BCKDK branched chain ketoacid dehydrogenase kinase in Equus caballus

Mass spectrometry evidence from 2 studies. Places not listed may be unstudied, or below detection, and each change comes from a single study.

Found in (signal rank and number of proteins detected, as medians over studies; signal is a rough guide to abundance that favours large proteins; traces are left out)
• left ventricle — rank 1800 of 4500 (1 study)
• right atrium — rank 2000 of 4800 (1 study)
• right ventricle — rank 2000 of 4600 (1 study)
• left atrium — rank 2100 of 3800 (2 studies, 2000 to 2100)